## Helicobacter pylori feoB Fe(2+) transporter FeoB

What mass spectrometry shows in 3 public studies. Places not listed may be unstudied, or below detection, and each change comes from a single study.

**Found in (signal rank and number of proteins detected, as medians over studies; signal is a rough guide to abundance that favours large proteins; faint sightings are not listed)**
  cultured cells | rank 860 of 1900 (2 studies, 590 to 1100)

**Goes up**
  trypsin shaving vs no trypsin, 10 min, unfixed cells [shaving supernatant of live Helicobacter pylori strain J99 cells]: quantified only in trypsin 10 min (n=4)
  trypsin shaving vs no trypsin, 30 min, unfixed cells [shaving supernatant of live Helicobacter pylori strain J99 cells]: 5x (n=4)
  trypsin shaving vs no trypsin, 20 min, PFA-fixed cells [shaving supernatant of live Helicobacter pylori strain J99 cells]: 6.1x (n=4)